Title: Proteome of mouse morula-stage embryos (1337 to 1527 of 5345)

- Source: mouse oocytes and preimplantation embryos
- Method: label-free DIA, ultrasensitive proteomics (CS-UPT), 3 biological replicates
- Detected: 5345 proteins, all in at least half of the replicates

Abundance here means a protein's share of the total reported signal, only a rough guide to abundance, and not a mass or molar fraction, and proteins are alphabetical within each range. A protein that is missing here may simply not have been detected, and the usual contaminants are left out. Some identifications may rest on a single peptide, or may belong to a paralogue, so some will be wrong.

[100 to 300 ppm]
- Long-chain specific acyl-CoA dehydrogenase, mitochondrial (Acadl)
- Rabankyrin-5 (Ankfy1)
- ATP synthase F(1) complex subunit epsilon, mitochondrial (Atp5f1e)
- Methylosome subunit pICln (Clns1a)
- Copine-1 (Cpne1)
- Cysteine and glycine-rich protein 1 (Csrp1)
- C-terminal-binding protein 2 (Ctbp2)
- Cytoplasmic FMR1-interacting protein 1 (Cyfip1)
- Dynactin subunit 1 (Dctn1)
- Thymidylate kinase (Dtymk)
- Extended synaptotagmin-1 (Esyt1)
- Fructose-1,6-bisphosphatase isozyme 2 (Fbp2)
- H/ACA ribonucleoprotein complex subunit 1 (Gar1)
- Gap junction alpha-1 protein (Gja1)
- Glycerol-3-phosphate dehydrogenase, mitochondrial (Gpd2)
- General transcription factor IIH subunit 4 (Gtf2h4)
- Nucleoporin Nup43 (Nup43)
- Oxysterol-binding protein 1 (Osbp)
- Phosphofurin acidic cluster sorting protein 1 (Pacs1)
- NADPH--cytochrome P450 reductase (Por)
- 26S proteasome non-ATPase regulatory subunit 7 (Psmd7)
- RNA-binding protein 3 (Rbm3)
- Splicing factor 1 (Sf1)
- Splicing factor 3A subunit 3 (Sf3a3)
- SWI/SNF complex subunit SMARCC1 (Smarcc1)
- Structural maintenance of chromosomes protein 2 (Smc2)
- Structural maintenance of chromosomes protein 4 (Smc4)
- Survival of motor neuron-related-splicing factor 30 (Smndc1)
- Transcription elongation factor SPT4-A (Supt4h1a/Supt4h1b)
- Tubulin-specific chaperone D (Tbcd)
- T-cell leukemia/lymphoma protein 1A (Tcl1a)
- Talin-2 (Tln2)
- Transmembrane protein 135 (Tmem135)
- Pachytene checkpoint protein 2 homolog (Trip13)
- Tubulin alpha-1C chain (Tuba1c)
- NEDD8-activating enzyme E1 catalytic subunit (Uba3)
- WD repeat-containing protein 18 (Wdr18)

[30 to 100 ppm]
- ATP-binding cassette sub-family F member 3 (Abcf3)
- Lysophosphatidylserine lipase ABHD12 (Abhd12)
- Phosphatidylserine lipase ABHD16A (Abhd16a)
- Complex I assembly factor ACAD9, mitochondrial (Acad9)
- Medium-chain specific acyl-CoA dehydrogenase, mitochondrial (Acadm)
- Aminoacyl tRNA synthase complex-interacting multifunctional protein 1 (Aimp1)
- Adenylate kinase isoenzyme 6 (Ak6)
- A-kinase anchor protein 1, mitochondrial (Akap1)
- Anillin (Anln)
- AP-1 complex subunit sigma-1A (Ap1s1)
- AP-3 complex subunit sigma-1 (Ap3s1)
- DNA repair nuclease/redox regulator APEX1 (Apex1)
- Arginine and glutamate-rich protein 1 (Arglu1)
- Rho GTPase-activating protein 12 (Arhgap12)
- ADP-ribosylation factor-like protein 8A (Arl8a)
- Atlastin-1 (Atl1)
- V-type proton ATPase 116 kDa subunit a 1 (Atp6v0a1)
- Phospholipid-transporting ATPase IA (Atp8a1)
- Aurora kinase A (Aurka)
- BAR/IMD domain-containing adapter protein 2-like 1 (Baiap2l1)
- Bromodomain adjacent to zinc finger domain protein 2A (Baz2a)
- Bridging integrator 2 (Bin2)
- Membrane protein BRI3 (Bri3)
- Ribosome biogenesis protein BRX1 homolog (Brix1)
- BRO1 domain-containing protein BROX (Brox)
- Calcium/calmodulin-dependent protein kinase type II subunit gamma (Camk2g)
- Adenylyl cyclase-associated protein 1 (Cap1)
- F-actin-capping protein subunit alpha-2 (Capza2)
- Parafibromin (Cdc73)
- MICOS complex subunit Mic25 (Chchd6)
- Cytosolic iron-sulfur assembly component 2B (Ciao2b)
- COP9 signalosome complex subunit 3 (Cops3)
- Cytochrome c oxidase subunit 7B, mitochondrial (Cox7b)
- Casein kinase I isoform alpha (Csnk1a1)
- Casein kinase II subunit alpha' (Csnk2a2)
- Pre-mRNA-splicing factor CWC22 homolog (Cwc22)
- Serine/threonine-protein kinase DCLK2 (Dclk2)
- ATP-dependent RNA helicase DDX39A (Ddx39a)
- Density-regulated protein (Denr)
- Mitochondrial import inner membrane translocase subunit TIM14 (Dnajc19)
- Dolichol-phosphate mannosyltransferase subunit 1 (Dpm1)
- Cytoplasmic dynein 1 intermediate chain 2 (Dync1i2)
- Dynein light chain 2, cytoplasmic (Dynll2)
- Endothelial differentiation-related factor 1 (Edf1)
- EEF1A lysine methyltransferase 1 (Eef1akmt1)
- ER membrane protein complex subunit 8 (Emc8)
- Ectonucleoside triphosphate diphosphohydrolase 1 (Entpd1)
- Band 4.1-like protein 2 (Epb41l2)
- Peptidyl-prolyl cis-trans isomerase FKBP5 (Fkbp5)
- Filamin-A (Flna)
- Guanine nucleotide-binding protein subunit alpha-11 (Gna11)
- High mobility group protein 20A (Hmg20a)
- High mobility group protein B3 (Hmgb3)
- Heterogeneous nuclear ribonucleoprotein A0 (Hnrnpa0)
- Protein Hook homolog 1 (Hook1)
- Heat shock 70 kDa protein 1-like (Hspa1l)
- Insulin-degrading enzyme (Ide)
- Kinesin-like protein KIF1A (Kif1a)
- Kinesin-like protein KIF2C (Kif2c)
- Kinetochore-associated protein 1 (Kntc1)
- Importin subunit alpha-7 (Kpna6)
- Ragulator complex protein LAMTOR1 (Lamtor1)
- Ribosomal biogenesis protein LAS1L (Las1l)
- Leucine-rich repeat-containing protein 57 (Lrrc57)
- U6 snRNA-associated Sm-like protein LSm4 (Lsm4)
- Male-enhanced antigen 1 (Mea1)
- Mesoderm induction early response protein 3 (Mier3)
- MMS19 nucleotide excision repair protein homolog (Mms19)
- Serine/threonine-protein kinase mTOR (Mtor)
- Unconventional myosin-X (Myo10)
- Unconventional myosin-XVIIIa (Myo18a)
- N-alpha-acetyltransferase 10 (Naa10)
- Alpha-soluble NSF attachment protein (Napa)
- RNA cytidine acetyltransferase (Nat10)
- BOS complex subunit NCLN (Ncln)
- NADH dehydrogenase [ubiquinone] 1 alpha subcomplex subunit 12 (Ndufa12)
- NADH dehydrogenase [ubiquinone] 1 alpha subcomplex subunit 9, mitochondrial (Ndufa9)
- NADH dehydrogenase [ubiquinone] 1 beta subcomplex subunit 6 (Ndufb6)
- NADH dehydrogenase [ubiquinone] iron-sulfur protein 2, mitochondrial (Ndufs2)
- Adaptin ear-binding coat-associated protein 1 (Necap1)
- Protein Niban 1 (Niban1)
- Nucleolar protein 58 (Nop58)
- N-acetylneuraminate lyase (Npl)
- Nuclear protein localization protein 4 homolog (Nploc4)
- Uridine diphosphate glucose pyrophosphatase NUDT14 (Nudt14)
- Nuclear pore complex protein Nup160 (Nup160)
- OCIA domain-containing protein 1 (Ociad1)
- Serine/threonine-protein kinase PAK 2 (Pak2)
- Choline-phosphate cytidylyltransferase A (Pcyt1a)
- [Pyruvate dehydrogenase (acetyl-transferring)] kinase isozyme 3, mitochondrial (Pdk3)
- Peroxisomal membrane protein PEX13 (Pex13)
- Peroxisomal ATPase PEX6 (Pex6)
- Lysosomal phospholipase A and acyltransferase (Pla2g15)
- Phosphomannomutase 1 (Pmm1)
- DNA-directed RNA polymerases I, II, and III subunit RPABC2 (Polr2f)
- Peptidyl-prolyl cis-trans isomerase F, mitochondrial (Ppif)
- Inositol hexakisphosphate and diphosphoinositol-pentakisphosphate kinase 2 (Ppip5k2)
- Serine/threonine-protein phosphatase 1 regulatory subunit 10 (Ppp1r10)
- Serine/threonine-protein phosphatase 4 regulatory subunit 1 (Ppp4r1)
- Serine/threonine-protein phosphatase 5 (Ppp5c)
- Pre-mRNA-processing factor 6 (Prpf6)
- Tyrosine-protein phosphatase non-receptor type 2 (Ptpn2)
- Peptidyl-tRNA hydrolase 2, mitochondrial (Ptrh2)
- Pituitary tumor-transforming gene 1 protein-interacting protein (Pttg1ip)
- Uncharacterized protein KIAA0930 homolog (Q3UE31)
- Ras-related protein Rab-3D (Rab3d)
- Ras-related protein Rab-4B (Rab4b)
- 2-iminobutanoate/2-iminopropanoate deaminase (Rida)
- RING finger protein 17 (Rnf17)
- Replication protein A 70 kDa DNA-binding subunit (Rpa1)
- Large ribosomal subunit protein P1 (Rplp1)
- Small ribosomal subunit protein eS21 (Rps21)
- Small ribosomal subunit protein eS24 (Rps24)
- Ras-related GTP-binding protein C (Rragc)
- Sal-like protein 4 (Sall4)
- Small COPII coat GTPase SAR1A (Sar1a)
- Secretory carrier-associated membrane protein 3 (Scamp3)
- Protein SEC13 homolog (Sec13)
- Protein transport protein Sec61 subunit beta (Sec61b)
- Serine incorporator 5 (Serinc5)
- Endophilin-A2 (Sh3gl1)
- SH3 domain-containing kinase-binding protein 1 (Sh3kbp1)
- Solute carrier family 12 member 2 (Slc12a2)
- SWI/SNF-related matrix-associated actin-dependent regulator of chromatin subfamily E member 1 (Smarce1)
- Sorting nexin-9 (Snx9)
- Serrate RNA effector molecule homolog (Srrt)
- Protein phosphatase Slingshot homolog 3 (Ssh3)
- Transducin beta-like protein 3 (Tbl3)
- Transcription elongation regulator 1 (Tcerg1)
- Protein TCL1B1 (Tcl1b1)
- THUMP domain-containing protein 1 (Thumpd1)
- Mitochondrial import inner membrane translocase subunit Tim17-A (Timm17a)
- Transmembrane 9 superfamily member 3 (Tm9sf3)
- Translation machinery-associated protein 7 (Tma7)
- Lamina-associated polypeptide 2, isoforms beta/delta/epsilon/gamma (Tmpo)
- Taperin (Tprn)
- Trafficking protein particle complex subunit 5 (Trappc5)
- Tripartite motif-containing protein 43C (Trim43c)
- tRNA (guanine(10)-N(2))-methyltransferase TRMT11 (Trmt11)
- Translin-associated protein X (Tsnax)
- Pre-rRNA-processing protein TSR1 homolog (Tsr1)
- Ubiquitin-associated protein 2 (Ubap2)
- Ubiquitin-like protein 5 (Ubl5)
- UBX domain-containing protein 4 (Ubxn4)
- Ubiquitin carboxyl-terminal hydrolase isozyme L5 (Uchl5)
- Ubiquitin-fold modifier-conjugating enzyme 1 (Ufc1)
- Ubiquitin recognition factor in ER-associated degradation protein 1 (Ufd1)
- Ubiquinol-cytochrome c reductase complex assembly factor 2 (Uqcc2)
- Actin nucleation-promoting factor WASL (Wasl)
- WD repeat domain phosphoinositide-interacting protein 2 (Wipi2)
- Pre-mRNA-splicing regulator WTAP (Wtap)
- YTH domain-containing protein 1 (Ythdc1)
- YTH domain-containing family protein 3 (Ythdf3)
- Zinc finger protein-like 1 (Zfpl1)